**PF3D7_1249800, THO complex subunit 2, putative, Plasmodium falciparum [Q8I4T6]**

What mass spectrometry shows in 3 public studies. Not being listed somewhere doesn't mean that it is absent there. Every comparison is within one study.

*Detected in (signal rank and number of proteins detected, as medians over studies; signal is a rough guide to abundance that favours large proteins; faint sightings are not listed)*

cultured cells | rank 760 of 3800 (2 studies, 300 to 1200)
gametocytes | rank 1500 of 4300 (1 study)
asexual blood stage (Plasmodium falciparum with Homo sapiens) | rank 1800 of 5900 (1 study)